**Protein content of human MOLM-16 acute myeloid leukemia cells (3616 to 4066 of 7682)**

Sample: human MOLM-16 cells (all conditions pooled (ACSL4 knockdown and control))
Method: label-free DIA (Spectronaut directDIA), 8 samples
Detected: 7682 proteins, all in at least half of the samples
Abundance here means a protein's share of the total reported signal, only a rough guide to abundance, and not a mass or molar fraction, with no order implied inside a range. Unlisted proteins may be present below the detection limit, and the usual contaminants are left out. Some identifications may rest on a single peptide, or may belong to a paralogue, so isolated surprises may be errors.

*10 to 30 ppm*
Gene	Name
AAR2	Protein AAR2 homolog
ABCC4	ATP-binding cassette sub-family C member 4
ABHD11	sn-1-specific diacylglycerol lipase ABHD11
ACAD8	Isobutyryl-CoA dehydrogenase, mitochondrial
ACSF2	Medium-chain acyl-CoA ligase ACSF2, mitochondrial
ACYP2	Acylphosphatase-2
ADO	2-aminoethanethiol dioxygenase
AFDN	Afadin
AGFG2	Arf-GAP domain and FG repeat-containing protein 2
AHCYL2	Adenosylhomocysteinase 3
AKAP8L	A-kinase anchor protein 8-like
AKR1C1	Aldo-keto reductase family 1 member C1
AKT2	RAC-beta serine/threonine-protein kinase
ALDH7A1	Alpha-aminoadipic semialdehyde dehydrogenase
AMDHD2	N-acetylglucosamine-6-phosphate deacetylase
AMFR	E3 ubiquitin-protein ligase AMFR
APAF1	Apoptotic protease-activating factor 1
APOBEC3G	DNA dC->dU-editing enzyme APOBEC-3G
ARHGAP12	Rho GTPase-activating protein 12
ARHGAP19	Rho GTPase-activating protein 19
ARHGAP35	Rho GTPase-activating protein 35
ARHGAP45	Rho GTPase-activating protein 45
ARID1B	AT-rich interactive domain-containing protein 1B
ARL6IP1	ADP-ribosylation factor-like protein 6-interacting protein 1
ARSA	Arylsulfatase A
ASAP1	Arf-GAP with SH3 domain, ANK repeat and PH domain-containing protein 1
ASCC1	Activating signal cointegrator 1 complex subunit 1
ATF7IP	Activating transcription factor 7-interacting protein 1
ATG16L1	Autophagy-related protein 16-1
ATG7	Ubiquitin-like modifier-activating enzyme ATG7
ATP5F1D	ATP synthase F(1) complex subunit delta, mitochondrial
ATXN3	Ataxin-3
AVL9	Late secretory pathway protein AVL9 homolog
BANF1	Barrier-to-autointegration factor
BCAS2	Pre-mRNA-splicing factor SPF27
BCKDK	Branched-chain alpha-ketoacid dehydrogenase kinase
BCL3	B-cell lymphoma 3 protein
BCL7C	B-cell CLL/lymphoma 7 protein family member C
BDH2	Dehydrogenase/reductase SDR family member 6
BMP2K	BMP-2-inducible protein kinase
BMS1	Ribosome biogenesis protein BMS1 homolog
BOD1L1	Biorientation of chromosomes in cell division protein 1-like 1
BRD1	Bromodomain-containing protein 1
BRD7	Bromodomain-containing protein 7
C19orf47	Uncharacterized protein C19orf47
C9orf78	Splicing factor C9orf78
CARNMT1	Carnosine N-methyltransferase
CASP2	Caspase-2
CCDC134	Coiled-coil domain-containing protein 134
CCNL2	Cyclin-L2
CD33	Myeloid cell surface antigen CD33
CD44	CD44 antigen
CDK12	Cyclin-dependent kinase 12
CDK5RAP1	Mitochondrial tRNA methylthiotransferase CDK5RAP1
CDKN2AIP	CDKN2A-interacting protein
CELF1	CUGBP Elav-like family member 1
CENPF	Centromere protein F
CEP170	Centrosomal protein of 170 kDa
CERT1	Ceramide transfer protein
CHD5	Chromodomain-helicase-DNA-binding protein 5
CLEC16A	Protein CLEC16A
CLN6	Ceroid-lipofuscinosis neuronal protein 6
CLPP	ATP-dependent Clp protease proteolytic subunit, mitochondrial
COG7	Conserved oligomeric Golgi complex subunit 7
COPS7A	COP9 signalosome complex subunit 7a
CRLF3	Cytokine receptor-like factor 3
CRNKL1	Crooked neck-like protein 1
CSMD3	CUB and sushi domain-containing protein 3
CTNND1	Catenin delta-1
CWC25	Pre-mRNA-splicing factor CWC25 homolog
CXXC1	CXXC-type zinc finger protein 1
CYP2S1	Cytochrome P450 2S1
DBN1	Drebrin
DCAF1	DDB1- and CUL4-associated factor 1
DCAF13	DDB1- and CUL4-associated factor 13
DCTN2	Dynactin subunit 2
DCTN6	Dynactin subunit 6
DCUN1D1	DCN1-like protein 1
DDX31	ATP-dependent DNA helicase DDX31
DEGS1	Sphingolipid delta(4)-desaturase DES1
DHCR24	Delta(24)-sterol reductase
DHRS7	Dehydrogenase/reductase SDR family member 7
DHX16	Pre-mRNA-splicing factor ATP-dependent RNA helicase DHX16
DHX33	ATP-dependent RNA helicase DHX33
DHX57	Putative ATP-dependent RNA helicase DHX57
DIPK1B	Divergent protein kinase domain 1B
DIS3L2	DIS3-like exonuclease 2
DMAC2L	ATP synthase subunit s, mitochondrial
DNAJB12	DnaJ homolog subfamily B member 12
DNAJB6	DnaJ homolog subfamily B member 6
DNAJC21	DnaJ homolog subfamily C member 21
DNAJC6	Auxilin
DNMT3B	DNA (cytosine-5)-methyltransferase 3B
DOK1	Docking protein 1
DPY19L1	Protein C-mannosyl-transferase DPY19L1
DTX3L	E3 ubiquitin-protein ligase DTX3L
DUSP12	Dual specificity protein phosphatase 12
EEF1AKMT1	EEF1A lysine methyltransferase 1
EHMT1	Histone-lysine N-methyltransferase EHMT1
EHMT2	Histone-lysine N-methyltransferase EHMT2
ELL	RNA polymerase II elongation factor ELL
ELOA	Elongin-A
ELOC	Elongin-C
EP400	E1A-binding protein p400
EPM2A	Laforin, isoform 9
EPM2AIP1	EPM2A-interacting protein 1
ERAP2	Endoplasmic reticulum aminopeptidase 2
ERLEC1	Endoplasmic reticulum lectin 1
ERMAP	Erythroid membrane-associated protein
EXD2	Exonuclease 3'-5' domain-containing protein 2
EXOC1	Exocyst complex component 1
EXOC8	Exocyst complex component 8
FAM117A	Protein FAM117A
FAM120B	Constitutive coactivator of peroxisome proliferator-activated receptor gamma
FANCL	E3 ubiquitin-protein ligase FANCL
FARS2	Phenylalanine--tRNA ligase, mitochondrial
FASTKD1	FAST kinase domain-containing protein 1, mitochondrial
FASTKD5	FAST kinase domain-containing protein 5, mitochondrial
FBXL12	F-box/LRR-repeat protein 12
FECH	Ferrochelatase, mitochondrial
FN3KRP	Ketosamine-3-kinase
FNTB	Protein farnesyltransferase subunit beta
FPGS	Folylpolyglutamate synthase, mitochondrial
GBP4	Guanylate-binding protein 4
GCFC2	Intron Large complex component GCFC2
GDAP2	Ganglioside-induced differentiation-associated protein 2
GDI1	Rab GDP dissociation inhibitor alpha
GGPS1	Geranylgeranyl pyrophosphate synthase
GHDC	GH3 domain-containing protein
GLE1	mRNA export factor GLE1
GNB1L	Guanine nucleotide-binding protein subunit beta-like protein 1
GNG5	Guanine nucleotide-binding protein G(I)/G(S)/G(O) subunit gamma-5
GNL2	Nucleolar GTP-binding protein 2
GNPAT	Dihydroxyacetone phosphate acyltransferase
GOLGA2	Golgin subfamily A member 2
GOLGA7	Golgin subfamily A member 7
GPATCH1	G patch domain-containing protein 1
GPATCH4	G patch domain-containing protein 4
GPC4	Glypican-4
GRIPAP1	GRIP1-associated protein 1
GRK6	G protein-coupled receptor kinase 6
GRPEL1	GrpE protein homolog 1, mitochondrial
GSDMD	Gasdermin-D
GSE1	Genetic suppressor element 1
GTF2A2	Transcription initiation factor IIA subunit 2
GTF2E1	General transcription factor IIE subunit 1
GUK1	Guanylate kinase
HAGH	Hydroxyacylglutathione hydrolase, mitochondrial
HELLS	Lymphoid-specific helicase
HIKESHI	Protein Hikeshi
HLCS	Biotin--protein ligase
HMMR	Hyaluronan mediated motility receptor
HMOX2	Heme oxygenase 2
HOOK3	Protein Hook homolog 3
HTATIP2	Protein HTATIP2
ICMT	Protein-S-isoprenylcysteine O-methyltransferase
IFT27	Intraflagellar transport protein 27 homolog
IKZF1	DNA-binding protein Ikaros
INTS12	Integrator complex subunit 12
INTS14	Integrator complex subunit 14
IPO11	Importin-11
IQSEC1	IQ motif and SEC7 domain-containing protein 1
IRAK4	Interleukin-1 receptor-associated kinase 4
IRF2BPL	Probable E3 ubiquitin-protein ligase IRF2BPL
ISG15	Ubiquitin-like protein ISG15
ITM2A	Integral membrane protein 2A
IVNS1ABP	Influenza virus NS1A-binding protein
JAK1	Tyrosine-protein kinase JAK1
JMJD6	Bifunctional arginine demethylase and lysyl-hydroxylase JMJD6
KCTD20	BTB/POZ domain-containing protein KCTD20
KMT2D	Histone-lysine N-methyltransferase 2D
LAMA2	Laminin subunit alpha-2
LAPTM5	Lysosomal-associated transmembrane protein 5
LCTL	Lactase-like protein
LDB1	LIM domain-binding protein 1
LGALS8	Galectin-8
LIPA	Lysosomal acid lipase/cholesteryl ester hydrolase
LNPK	Endoplasmic reticulum junction formation protein lunapark
LONP2	Lon protease homolog 2, peroxisomal
LRIF1	Ligand-dependent nuclear receptor-interacting factor 1
LYRM4	LYR motif-containing protein 4
MAN2A1	Alpha-mannosidase 2
MAP3K4	Mitogen-activated protein kinase kinase kinase 4
MAP4K5	Mitogen-activated protein kinase kinase kinase kinase 5
MAP7	Ensconsin
MAP7D3	MAP7 domain-containing protein 3
MAPDA	N6-Methyl-AMP deaminase
MAPKAPK3	MAP kinase-activated protein kinase 3
MBD2	Methyl-CpG-binding domain protein 2
MBLAC2	Acyl-coenzyme A thioesterase MBLAC2
MCL1	Induced myeloid leukemia cell differentiation protein Mcl-1
MCM10	Protein MCM10 homolog
MCTP2	Multiple C2 and transmembrane domain-containing protein 2
MECR	Enoyl-[acyl-carrier-protein] reductase, mitochondrial
MED24	Mediator of RNA polymerase II transcription subunit 24
MED4	Mediator of RNA polymerase II transcription subunit 4
MED6	Mediator of RNA polymerase II transcription subunit 6
MEF2C	Myocyte-specific enhancer factor 2C
METTL2B	tRNA N(3)-cytidine methyltransferase METTL2B
METTL5	rRNA N(6)-adenosine-methyltransferase METTL5
MICOS13	MICOS complex subunit MIC13
MINDY4	Probable ubiquitin carboxyl-terminal hydrolase MINDY-4
MLXIP	MLX-interacting protein
MMTAG2	Multiple myeloma tumor-associated protein 2
MNAT1	CDK-activating kinase assembly factor MAT1
MND1	Meiotic nuclear division protein 1 homolog
MNDA	Myeloid cell nuclear differentiation antigen
MPC2	Mitochondrial pyruvate carrier 2
MPV17L2	Mpv17-like protein 2
MRPL10	Large ribosomal subunit protein uL10m
MRPL16	Large ribosomal subunit protein uL16m
MRPL35	Large ribosomal subunit protein bL35m
MRPL49	Large ribosomal subunit protein mL49
MSH3	DNA mismatch repair protein Msh3
MT-ND3	NADH-ubiquinone oxidoreductase chain 3
MT-ND4	NADH-ubiquinone oxidoreductase chain 4
MT-ND6	NADH-ubiquinone oxidoreductase chain 6
MTCH1	Mitochondrial carrier homolog 1
MTHFSD	Methenyltetrahydrofolate synthase domain-containing protein
MTM1	Myotubularin
MUL1	Mitochondrial ubiquitin ligase activator of NFKB 1
MYO1E	Unconventional myosin-Ie
NAPG	Gamma-soluble NSF attachment protein
NCAPD3	Condensin-2 complex subunit D3
NCKIPSD	NCK-interacting protein with SH3 domain
NCOR1	Nuclear receptor corepressor 1
NDUFAF7	Protein arginine methyltransferase NDUFAF7, mitochondrial
NDUFB6	NADH dehydrogenase [ubiquinone] 1 beta subcomplex subunit 6
NDUFV2	NADH dehydrogenase [ubiquinone] flavoprotein 2, mitochondrial
NEDD4	E3 ubiquitin-protein ligase NEDD4
NFIX	Nuclear factor 1 X-type
NFKBIB	NF-kappa-B inhibitor beta
NFYA	Nuclear transcription factor Y subunit alpha
NIFK	MKI67 FHA domain-interacting nucleolar phosphoprotein
NME3	Nucleoside diphosphate kinase 3
NMRAL1	NmrA-like family domain-containing protein 1
NOL12	Nucleolar protein 12
NOL4L	Nucleolar protein 4-like
NOM1	Nucleolar MIF4G domain-containing protein 1
NOP10	H/ACA ribonucleoprotein complex subunit 3
NSD3	Histone-lysine N-methyltransferase NSD3
NSUN6	tRNA (cytosine(72)-C(5))-methyltransferase NSUN6
NT5DC1	5'-nucleotidase domain-containing protein 1
NUBP2	Cytosolic Fe-S cluster assembly factor NUBP2
NUDT1	Oxidized purine nucleoside triphosphate hydrolase
NUDT16L1	Tudor-interacting repair regulator protein
NUFIP1	FMR1-interacting protein NUFIP1
NUP58	Nucleoporin p58/p45
OARD1	ADP-ribose glycohydrolase OARD1
OVCA2	Esterase OVCA2
OXNAD1	Oxidoreductase NAD-binding domain-containing protein 1
PAM16	Mitochondrial import inner membrane translocase subunit TIM16
PARD6B	Partitioning defective 6 homolog beta
PARG	Poly(ADP-ribose) glycohydrolase
PARP14	Protein mono-ADP-ribosyltransferase PARP14
PCCA	Propionyl-CoA carboxylase alpha chain, mitochondrial
PCCB	Propionyl-CoA carboxylase beta chain, mitochondrial
PCYOX1L	Prenylcysteine oxidase 1-like
PCYT1A	Choline-phosphate cytidylyltransferase A
PDF	Peptide deformylase, mitochondrial
PGK2	Phosphoglycerate kinase 2
PHF3	PHD finger protein 3
PHPT1	14 kDa phosphohistidine phosphatase
PI4K2A	Phosphatidylinositol 4-kinase type 2-alpha
PI4KA	Phosphatidylinositol 4-kinase alpha
PIAS2	E3 SUMO-protein ligase PIAS2
PIAS4	E3 SUMO-protein ligase PIAS4
PIGU	GPI-anchor transamidase component PIGU
PIKFYVE	1-phosphatidylinositol 3-phosphate 5-kinase
PINX1	PIN2/TERF1-interacting telomerase inhibitor 1
PISD	Phosphatidylserine decarboxylase proenzyme, mitochondrial
PKN3	Serine/threonine-protein kinase N3
PLA2G15	Lysosomal phospholipase A and acyltransferase
PLCB3	1-phosphatidylinositol 4,5-bisphosphate phosphodiesterase beta-3
PLOD2	Procollagen-lysine,2-oxoglutarate 5-dioxygenase 2
PLSCR1	Phospholipid scramblase 1
POFUT2	GDP-fucose protein O-fucosyltransferase 2
POP4	Ribonuclease P protein subunit p29
POP7	Ribonuclease P protein subunit p20
PPFIA1	Liprin-alpha-1
PPM1H	Protein phosphatase 1H
PPP2R2D	Serine/threonine-protein phosphatase 2A 55 kDa regulatory subunit B delta isoform
PPP3CC	Serine/threonine-protein phosphatase 2B catalytic subunit gamma isoform
PRDM11	PR domain-containing protein 11
PRKACA	cAMP-dependent protein kinase catalytic subunit alpha
PRKCI	Protein kinase C iota type
PRKCQ	Protein kinase C theta type
PRKRIP1	PRKR-interacting protein 1
PRRC1	Protein PRRC1
PSMB9	Proteasome subunit beta type-9
PTK2	Focal adhesion kinase 1
PTPN2	Tyrosine-protein phosphatase non-receptor type 2
PURB	Transcriptional regulator protein Pur-beta
PYGB	Glycogen phosphorylase, brain form
RAB13	Ras-related protein Rab-13
RAB6D	Ras-related protein Rab-6D
RABEPK	Rab9 effector protein with kelch motifs
RALGAPB	Ral GTPase-activating protein subunit beta
RANBP6	Ran-binding protein 6
RANBP9	Ran-binding protein 9
RAP1GDS1	Rap1 GTPase-GDP dissociation stimulator 1
RBBP8	DNA endonuclease RBBP8
RBBP9	Serine hydrolase RBBP9
RBIS	Ribosomal biogenesis factor
RBM15B	Putative RNA-binding protein 15B
RBM4	RNA-binding protein 4
RBM6	RNA-binding protein 6
RBPJ	Recombining binding protein suppressor of hairless
REEP5	Receptor expression-enhancing protein 5
REL	Proto-oncogene c-Rel
RELB	Transcription factor RelB
REPIN1	DNA-binding protein REPIN1
REPS1	RalBP1-associated Eps domain-containing protein 1
RETREG2	Reticulophagy regulator 2
RETREG3	Reticulophagy regulator 3
RFK	Riboflavin kinase
RFX7	DNA-binding protein RFX7
RINT1	RAD50-interacting protein 1
RLIG1	RNA ligase 1
RNASET2	Ribonuclease T2
RNF25	E3 ubiquitin-protein ligase RNF25
RPL7L1	Ribosomal protein uL30-like
RPP40	Ribonuclease P protein subunit p40
RPS6KB1	Ribosomal protein S6 kinase beta-1
RRP7A	Ribosomal RNA-processing protein 7 homolog A
RYBP	RING1 and YY1-binding protein
S100A13	Protein S100-A13
SAAL1	Protein SAAL1
SAMD1	Sterile alpha motif domain-containing protein 1
SCAF1	Splicing factor, arginine/serine-rich 19
SCPEP1	Retinoid-inducible serine carboxypeptidase
SCRIB	Protein scribble homolog
SDE2	Splicing regulator SDE2
SELENON	Selenoprotein N
SENP1	Sentrin-specific protease 1
SERPINF1	Pigment epithelium-derived factor
SESN1	Sestrin-1
SETX	Probable helicase senataxin
SFXN2	Sideroflexin-2
SHCBP1	SHC SH2 domain-binding protein 1
SLBP	Histone RNA hairpin-binding protein
SLC12A6	Solute carrier family 12 member 6
SLC19A1	Reduced folate transporter
SLC27A4	Long-chain fatty acid transport protein 4
SLC29A1	Equilibrative nucleoside transporter 1
SLC39A10	Zinc transporter ZIP10
SLC5A6	Sodium-dependent multivitamin transporter
SLC7A5	Large neutral amino acids transporter small subunit 1
SLFN11	Schlafen family member 11
SMAD1	Mothers against decapentaplegic homolog 1
SMAD4	Mothers against decapentaplegic homolog 4
SMAP	Small acidic protein
SMARCAD1	SWI/SNF-related matrix-associated actin-dependent regulator of chromatin subfamily A containing DEAD/H box 1
SMG8	Nonsense-mediated mRNA decay factor SMG8
SMN1	Survival motor neuron protein
SNAPIN	SNARE-associated protein Snapin
SP1	Transcription factor Sp1
SPEN	Msx2-interacting protein
SPG7	Mitochondrial inner membrane m-AAA protease component paraplegin
SPIN1	Spindlin-1
SPNS1	Protein spinster homolog 1
SPRYD7	SPRY domain-containing protein 7
SRI	Sorcin
SRSF4	Serine/arginine-rich splicing factor 4
SSBP3	Single-stranded DNA-binding protein 3
STAG1	Cohesin subunit SA-1
STAP1	Signal-transducing adaptor protein 1
STARD3NL	STARD3 N-terminal-like protein
STARD7	StAR-related lipid transfer protein 7, mitochondrial
STK10	Serine/threonine-protein kinase 10
STK39	STE20/SPS1-related proline-alanine-rich protein kinase
STXBP1	Syntaxin-binding protein 1
SUMF2	Inactive C-alpha-formylglycine-generating enzyme 2
SYNJ2BP	Synaptojanin-2-binding protein
TAF12	Transcription initiation factor TFIID subunit 12
TAF2	Transcription initiation factor TFIID subunit 2
TAF6	Transcription initiation factor TFIID subunit 6
TAF6L	TAF6-like RNA polymerase II p300/CBP-associated factor-associated factor 65 kDa subunit 6L
TAL1	T-cell acute lymphocytic leukemia protein 1
TANC1	Protein TANC1
TAP1	Antigen peptide transporter 1
TATDN1	Deoxyribonuclease TATDN1
TBCC	Tubulin-specific chaperone C
TDP1	Tyrosyl-DNA phosphodiesterase 1
TDP2	Tyrosyl-DNA phosphodiesterase 2
TEX264	Testis-expressed protein 264
TGOLN2	Trans-Golgi network integral membrane protein 2
THAP11	THAP domain-containing protein 11
THG1L	Probable tRNA(His) guanylyltransferase
THUMPD3	tRNA (guanine(6)-N(2))-methyltransferase THUMP3
TIMM13	Mitochondrial import inner membrane translocase subunit Tim13
TIMM17B	Mitochondrial import inner membrane translocase subunit Tim17-B
TMA16	Translation machinery-associated protein 16
TMBIM1	Protein lifeguard 3
TMEM258	Dolichyl-diphosphooligosaccharide--protein glycosyltransferase subunit TMEM258
TMEM35B	Transmembrane protein 35B
TMEM65	Transmembrane protein 65
TMX4	Thioredoxin-related transmembrane protein 4
TRAF2	TNF receptor-associated factor 2
TRAPPC9	Trafficking protein particle complex subunit 9
TRIM27	Zinc finger protein RFP
TRIM5	Tripartite motif-containing protein 5
TRIP4	Activating signal cointegrator 1
TRPV2	Transient receptor potential cation channel subfamily V member 2
TRUB1	Pseudouridylate synthase TRUB1
TSEN54	tRNA-splicing endonuclease subunit Sen54
TSPOAP1	Peripheral-type benzodiazepine receptor-associated protein 1
TTC5	Tetratricopeptide repeat protein 5
TTI1	TELO2-interacting protein 1 homolog
TTK	Dual specificity protein kinase TTK
TWF1	Twinfilin-1
TXNDC9	Thioredoxin domain-containing protein 9
UBASH3B	Ubiquitin-associated and SH3 domain-containing protein B
UBE2C	Ubiquitin-conjugating enzyme E2 C
UBE2G1	Ubiquitin-conjugating enzyme E2 G1
UBE2R2	Ubiquitin-conjugating enzyme E2 R2
UBL4A	Ubiquitin-like protein 4A
UBL5	Ubiquitin-like protein 5
UHRF2	E3 ubiquitin-protein ligase UHRF2
UQCC5	Ubiquinol-cytochrome c reductase complex assembly factor 5
USE1	Vesicle transport protein USE1
USP19	Ubiquitin carboxyl-terminal hydrolase 19
USP32	Ubiquitin carboxyl-terminal hydrolase 32
UTP3	Something about silencing protein 10
UVRAG	UV radiation resistance-associated gene protein
VAPB	Vesicle-associated membrane protein-associated protein B/C
VCPIP1	Deubiquitinating protein VCPIP1
VIPAS39	Spermatogenesis-defective protein 39 homolog
VMA12	Vacuolar ATPase assembly protein VMA12
VPS35L	VPS35 endosomal protein-sorting factor-like
VPS8	Vacuolar protein sorting-associated protein 8 homolog
VRK2	Serine/threonine-protein kinase VRK2
VWA8	von Willebrand factor A domain-containing protein 8
WAPL	Wings apart-like protein homolog
WDR13	WD repeat-containing protein 13
WDR43	WD repeat-containing protein 43
WDR48	WD repeat-containing protein 48
WIZ	Protein Wiz
WRAP73	WD repeat-containing protein WRAP73
ZFAND1	AN1-type zinc finger protein 1
ZFAND3	AN1-type zinc finger protein 3
ZFPL1	Zinc finger protein-like 1
ZFYVE1	Zinc finger FYVE domain-containing protein 1
ZMYM2	Zinc finger MYM-type protein 2
ZNF10	Zinc finger protein 10
ZNF148	Zinc finger protein 148
ZNF384	Zinc finger protein 384
ZNF512B	Zinc finger protein 512B
ZNF581	Zinc finger protein 581
ZNF592	Zinc finger protein 592
ZNHIT2	Zinc finger HIT domain-containing protein 2